**lysA, Diaminopimelate decarboxylase, Bordetella pertussis [Q7VT97]**

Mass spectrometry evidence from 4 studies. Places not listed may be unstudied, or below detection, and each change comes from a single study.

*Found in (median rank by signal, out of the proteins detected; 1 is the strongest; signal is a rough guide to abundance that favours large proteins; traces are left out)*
cultured cells: no. 340 of 1500 (4 studies, 200 to 580)

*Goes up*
hfq deletion vs wild type, both in iron-depleted medium, in Bordetella pertussis Tohama I cultured in Steiner-Scholte medium: 2.6× (n=4)
iron-depleted vs iron-replete medium, hfq mutant, in Bordetella pertussis Tohama I cultured in Steiner-Scholte medium: 12× (n=4)

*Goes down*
hfq deletion vs wild type, both in iron-replete medium, in Bordetella pertussis Tohama I cultured in Steiner-Scholte medium: 8.4× (n=4)
iron-depleted vs iron-replete medium, wild type, in Bordetella pertussis Tohama I cultured in Steiner-Scholte medium: 1.9× (n=4)